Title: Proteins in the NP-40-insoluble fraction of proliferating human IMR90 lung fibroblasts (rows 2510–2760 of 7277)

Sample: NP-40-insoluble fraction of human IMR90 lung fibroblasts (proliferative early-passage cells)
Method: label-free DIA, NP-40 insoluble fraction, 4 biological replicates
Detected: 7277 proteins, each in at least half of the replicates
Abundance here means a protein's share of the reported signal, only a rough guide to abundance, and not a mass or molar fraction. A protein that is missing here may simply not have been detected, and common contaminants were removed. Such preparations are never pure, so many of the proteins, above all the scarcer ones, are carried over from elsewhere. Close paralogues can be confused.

GAK: 80 ppm, usual location: cytoplasm and perinuclear region; TTYH3: 80 ppm, usual location: cell membrane; CAPN5: 80 ppm; RAVER1: 80 ppm; RBM34: 80 ppm, usual location: nucleus and nucleolus; PRPF38B: 80 ppm, usual location: nucleus; SDK2: 80 ppm, usual location: cell membrane and synapse; WFS1: 80 ppm, usual location: endoplasmic reticulum and cytoplasmic vesicle; MRPS31: 80 ppm, usual location: mitochondrion; RB1: 80 ppm, usual location: nucleus and cytoplasm; VKORC1L1: 80 ppm; PRKG1: 80 ppm, usual location: cytoplasm; MTPAP: 80 ppm, usual location: cytoplasm and mitochondrion; TGFBI: 80 ppm, usual location: secreted and extracellular space; MRPL10: 80 ppm, usual location: mitochondrion; NAB2: 80 ppm, usual location: nucleus; UQCR10: 80 ppm, usual location: mitochondrion; RALB: 80 ppm, usual location: cell membrane and midbody; SDF2: 80 ppm, usual location: secreted; SMC4: 80 ppm, usual location: nucleus and cytoplasm.
PTBP3: 80 ppm; GYG1: 79 ppm, usual location: cytoplasm and nucleus; LRRC14: 79 ppm, usual location: cytoplasm; SPG21: 79 ppm, usual location: cytoplasm and cytosol; LPCAT2: 79 ppm, usual location: endoplasmic reticulum and Golgi; MRPL45: 79 ppm, usual location: mitochondrion; DCAKD: 79 ppm; UFD1: 79 ppm, usual location: nucleus and cytoplasm; CUL3: 79 ppm, usual location: nucleus and Golgi; SDF2L1: 79 ppm, usual location: endoplasmic reticulum; CDC27: 79 ppm, usual location: nucleus and cytoplasm; PRMT5: 79 ppm, usual location: cytoplasm and nucleus; CD99: 79 ppm, usual location: membrane; ATP1B1: 79 ppm, usual location: cell membrane and apical cell membrane; FURIN: 79 ppm, usual location: Golgi and cell membrane; KHDRBS3: 79 ppm, usual location: nucleus; B3GAT3: 79 ppm, usual location: Golgi; RAP2B: 79 ppm, usual location: recycling endosome membrane; TRIO: 79 ppm, usual location: cytoplasm and cell projection; TFG: 79 ppm, usual location: endoplasmic reticulum.
NME7: 79 ppm, usual location: cytoplasm and cytoskeleton; CHPF2: 79 ppm, usual location: Golgi; FAM20B: 78 ppm, usual location: Golgi; TMPPE: 78 ppm, usual location: membrane; PTPN14: 78 ppm, usual location: cytoplasm and cytoskeleton; FXR2: 78 ppm, usual location: cytoplasm and cytoplasmic ribonucleoprotein granule; ZNF579: 78 ppm, usual location: nucleus; AIRIM: 78 ppm, usual location: nucleus and cytoplasm; UPF2: 78 ppm, usual location: cytoplasm and perinuclear region; SUPT4H1: 78 ppm, usual location: nucleus; HMGA1: 78 ppm, usual location: nucleus and chromosome; CLPP: 78 ppm, usual location: mitochondrion; MICA: 78 ppm, usual location: cell membrane and cytoplasm; F10: 78 ppm, usual location: secreted; GALNT7: 78 ppm, usual location: Golgi; RHBDD3: 78 ppm, detected in 3 of 4, usual location: membrane; NIF3L1: 78 ppm, usual location: cytoplasm and nucleus; CLASP1: 78 ppm, usual location: cytoplasm and cytoskeleton; NFKB2: 78 ppm, usual location: nucleus and cytoplasm; CTNNBL1: 78 ppm, usual location: nucleus and cytoplasm.
TRIM3: 77 ppm, usual location: cytoplasm and early endosome; HIP1: 77 ppm, usual location: cytoplasm and nucleus; HNRNPLL: 77 ppm; CDH6: 77 ppm, usual location: cell membrane; TRAPPC3: 77 ppm, usual location: Golgi and endoplasmic reticulum; PHC2: 77 ppm, usual location: nucleus; CNOT3: 77 ppm, usual location: cytoplasm and nucleus; AIFM1: 77 ppm, usual location: mitochondrion and cytoplasm; NUP85: 77 ppm, usual location: nucleus and nuclear pore complex; TMEM127: 77 ppm, usual location: cell membrane and cytoplasm; CSNK2A1: 77 ppm, usual location: nucleus; CNOT9: 77 ppm, usual location: nucleus and cytoplasm; FUBP1: 77 ppm, usual location: nucleus; BDKRB1: 77 ppm, usual location: cell membrane; CMBL: 77 ppm, usual location: cytoplasm and cytosol; MARCKSL1: 77 ppm, usual location: cytoplasm and cytoskeleton; PIK3R2: 77 ppm; TNS1: 77 ppm; XPC: 77 ppm, usual location: nucleus and chromosome; MAIP1: 77 ppm, usual location: mitochondrion.
SAMD8: 77 ppm, detected in 3 of 4, usual location: endoplasmic reticulum; SARM1: 77 ppm, usual location: cytoplasm and cell projection; REXO4: 77 ppm, usual location: nucleus and nucleolus; ALDH7A1: 77 ppm, usual location: cytoplasm and cytosol; ADISSP: 77 ppm, usual location: secreted; ASCC2: 77 ppm, usual location: nucleus; XPO4: 77 ppm, usual location: cytoplasm and nucleus; FKBP1A: 77 ppm, usual location: cytoplasm and cytosol; GOLIM4: 77 ppm, usual location: Golgi and endosome membrane; IKBKB: 76 ppm, usual location: cytoplasm and nucleus; CRAT: 76 ppm, usual location: endoplasmic reticulum and peroxisome; EMC3: 76 ppm, usual location: endoplasmic reticulum; NIBAN1: 76 ppm, usual location: cytoplasm and membrane; EPHX1: 76 ppm, usual location: microsome membrane and endoplasmic reticulum; UBAP2L: 76 ppm, usual location: nucleus and chromosome; PML: 76 ppm, usual location: nucleus and nucleoplasm; SEMA3C: 76 ppm, usual location: secreted; DNPEP: 76 ppm, usual location: cytoplasm; HYDIN: 76 ppm, detected in 2 of 4, usual location: cell projection and cilium; NDUFA3: 76 ppm, usual location: mitochondrion.
HYCC1: 76 ppm, usual location: cytoplasm and cytosol; GNAQ: 76 ppm, usual location: cell membrane and Golgi; ABLIM3: 76 ppm, usual location: cytoplasm; GTF3C4: 76 ppm, usual location: nucleus; CPT1A: 76 ppm, usual location: mitochondrion; ESYT2: 76 ppm, usual location: cell membrane and endoplasmic reticulum; MRPS18B: 75 ppm, usual location: mitochondrion; PAK1IP1: 75 ppm, usual location: nucleus and nucleolus; RNF170: 75 ppm, usual location: endoplasmic reticulum; PSME3: 75 ppm, usual location: nucleus and cytoplasm; GOPC: 75 ppm, usual location: cytoplasm and Golgi; FH: 75 ppm, usual location: mitochondrion and cytoplasm; ENOPH1: 75 ppm, usual location: cytoplasm and nucleus; TMEM230: 75 ppm, usual location: membrane and Golgi; SRRM2: 75 ppm, usual location: nucleus; FOXP1: 75 ppm, usual location: nucleus; MCMBP: 75 ppm, usual location: nucleus; CSTF2: 75 ppm, usual location: nucleus; PAIP1: 75 ppm, usual location: cytoplasm; FBXO41: 75 ppm, detected in 3 of 4.
TAMM41: 75 ppm, usual location: mitochondrion; RXRB: 75 ppm, usual location: nucleus and cytoplasm; UGGT1: 75 ppm, usual location: endoplasmic reticulum; ADAMTS1: 75 ppm, usual location: secreted and extracellular space; CIRBP: 75 ppm, usual location: nucleus and nucleoplasm; A0A8I5KWQ7 (Krev interaction trapped protein 1): 75 ppm; CNOT7: 75 ppm, usual location: nucleus and cytoplasm; ING5: 75 ppm, usual location: nucleus and chromosome; ERI3: 75 ppm; NBR1: 75 ppm, usual location: cytoplasm and cytoplasmic vesicle; RASA3: 74 ppm, usual location: cell membrane; ECD: 74 ppm, usual location: cytoplasm and nucleus; CUL7: 74 ppm, usual location: cytoplasm and cytoskeleton; KLHDC8B: 74 ppm, usual location: cytoplasm and midbody; ARHGAP17: 74 ppm, usual location: membrane and cytoplasm; MRPS23: 74 ppm, usual location: mitochondrion; PURA: 74 ppm, usual location: nucleus; POP5: 74 ppm, usual location: nucleus and nucleolus; REEP5: 74 ppm, usual location: endoplasmic reticulum and sarcoplasmic reticulum membrane; MEX3D: 74 ppm, usual location: cytoplasm and nucleus.
YME1L1: 74 ppm, usual location: mitochondrion; NAT14: 74 ppm, usual location: membrane; COL3A1: 74 ppm, usual location: secreted and extracellular space; VPS25: 74 ppm, usual location: cytoplasm and endosome membrane; PTPN23: 74 ppm, usual location: nucleus and cytoplasm; DDAH2: 74 ppm, usual location: cytoplasm and mitochondrion; VPS35L: 74 ppm, usual location: membrane and endosome; DLGAP5: 74 ppm, usual location: nucleus and cytoplasm; ATP11C: 73 ppm, usual location: cell membrane and endoplasmic reticulum; SLC2A1: 73 ppm, usual location: cell membrane and melanosome; ADAM9: 73 ppm, usual location: cell membrane and secreted; DST: 73 ppm; CMTR2: 73 ppm, usual location: nucleus and cytoplasm; CALCOCO2: 73 ppm, usual location: cytoplasm and perinuclear region; FBXW11: 73 ppm, usual location: cytoplasm and nucleus; BABAM1: 73 ppm, usual location: cytoplasm and nucleus; MRM2: 73 ppm, usual location: mitochondrion; C1D: 73 ppm, usual location: nucleus and cytoplasm; INTS1: 73 ppm, usual location: nucleus; HSPH1: 73 ppm, usual location: cytoplasm.
MID1: 73 ppm, usual location: cytoplasm and cytoskeleton; NIPSNAP1: 73 ppm, usual location: mitochondrion; TTC9C: 73 ppm; SRBD1: 73 ppm; DCUN1D3: 73 ppm, usual location: cell membrane and cytoplasm; DNTTIP2: 73 ppm, usual location: nucleus and nucleolus; PPP1R9B: 73 ppm, usual location: cytoplasm and cytoskeleton; TRIM56: 73 ppm, usual location: cytoplasm; MROH1: 72 ppm, usual location: lysosome; MPHOSPH10: 72 ppm, usual location: nucleus and nucleolus; GOLGA7: 72 ppm, usual location: Golgi; TTC27: 72 ppm; DIAPH3: 72 ppm, usual location: cytoplasm and nucleus; GORASP1: 72 ppm, usual location: Golgi and endoplasmic reticulum; TRIP4: 72 ppm, usual location: nucleus and cytoplasm; CENPQ: 72 ppm, detected in 2 of 4, usual location: nucleus and chromosome; HS2ST1: 72 ppm, usual location: Golgi; ASAP1: 72 ppm, usual location: cytoplasm and membrane; NKIRAS2: 72 ppm, usual location: cytoplasm; IKBKG: 72 ppm, usual location: cytoplasm and nucleus.
HMOX2: 72 ppm, usual location: microsome membrane and endoplasmic reticulum; PRPF40A: 72 ppm, usual location: nucleus; IK: 72 ppm, usual location: nucleus and nucleoplasm; KIF4A: 72 ppm, usual location: nucleus and cytoplasm; LPCAT4: 72 ppm, usual location: endoplasmic reticulum; SRGAP2: 72 ppm, usual location: cell membrane and cell projection; FKRP: 72 ppm, usual location: Golgi and secreted; TST: 72 ppm, usual location: mitochondrion; WDR54: 71 ppm, usual location: vesicle and cytoplasm; NRP2: 71 ppm, usual location: membrane and secreted; MFN2: 71 ppm, usual location: mitochondrion; NSUN5: 71 ppm, usual location: nucleus and nucleolus; EML4: 71 ppm, usual location: cytoplasm and cytoskeleton; LRRC15: 71 ppm, usual location: cell membrane; RMDN1: 71 ppm, usual location: cytoplasm and cytoskeleton; MRPS18A: 71 ppm, usual location: mitochondrion; ZNHIT3: 71 ppm, usual location: cytoplasm and nucleus; CHUK: 71 ppm, usual location: cytoplasm and nucleus; TRAP1: 71 ppm, usual location: mitochondrion; PGM3: 71 ppm.
ORC2: 71 ppm, usual location: nucleus; RASSF1: 71 ppm, detected in 3 of 4, usual location: cytoplasm and cytoskeleton; RAD50: 71 ppm, usual location: nucleus and chromosome; CPSF6: 71 ppm, usual location: nucleus and nucleoplasm; STAM: 71 ppm, usual location: cytoplasm and early endosome membrane; RIPOR1: 71 ppm, usual location: cytoplasm and Golgi; LAMTOR3: 70 ppm, usual location: late endosome membrane; KIAA2013: 70 ppm, usual location: membrane; SMDT1: 70 ppm, usual location: mitochondrion; SH3PXD2B: 70 ppm, usual location: cytoplasm and cell projection; PHF6: 70 ppm, usual location: nucleus and nucleolus; PSMB4: 70 ppm, usual location: cytoplasm and nucleus; ARHGEF7: 70 ppm; UFSP2: 70 ppm, usual location: endoplasmic reticulum and cytoplasm; PDCL: 70 ppm, usual location: cell projection and cilium; OTULIN: 70 ppm, usual location: cytoplasm; HACL1: 70 ppm, usual location: peroxisome; KDM1A: 70 ppm, usual location: nucleus and chromosome; DPF2: 70 ppm, usual location: nucleus and cytoplasm; NCAPH: 70 ppm, usual location: nucleus and cytoplasm.
MICU1: 70 ppm, usual location: mitochondrion; THEM6: 70 ppm, usual location: secreted; MAP2K4: 70 ppm, usual location: cytoplasm and nucleus; OPA1: 70 ppm, usual location: mitochondrion; ATG16L1: 70 ppm, usual location: cytoplasm and preautophagosomal structure membrane; CHMP2A: 70 ppm, usual location: late endosome membrane and nucleus; FECH: 70 ppm, usual location: mitochondrion; HMCES: 70 ppm, usual location: chromosome; COMMD7: 70 ppm, usual location: cytoplasmic vesicle; FASTKD2: 70 ppm, usual location: mitochondrion; TBK1: 70 ppm, usual location: cytoplasm; HTRA1: 70 ppm, usual location: cell membrane and secreted; MRPL50: 69 ppm, usual location: mitochondrion; ADNP: 69 ppm, usual location: nucleus and chromosome; RNF213: 69 ppm; PEPD: 69 ppm; OAT: 69 ppm, usual location: mitochondrion; NTMT1: 69 ppm, usual location: nucleus; SMARCA4: 69 ppm, usual location: nucleus; OAF: 69 ppm, detected in 3 of 4.
CCAR1: 69 ppm, usual location: cytoplasm and perinuclear region; CRIP2: 69 ppm; MRPL1: 69 ppm, usual location: mitochondrion; CHPF: 69 ppm, usual location: Golgi and cytoplasm; SLC35E3: 69 ppm, detected in 3 of 4, usual location: membrane; GLMN: 69 ppm; THOC2: 69 ppm, usual location: nucleus and cytoplasm; PKN2: 69 ppm, usual location: cytoplasm and nucleus; MRC2: 69 ppm, usual location: membrane; GPX1: 69 ppm, usual location: cytoplasm and mitochondrion; OCRL: 69 ppm, usual location: cytoplasmic vesicle and phagosome membrane.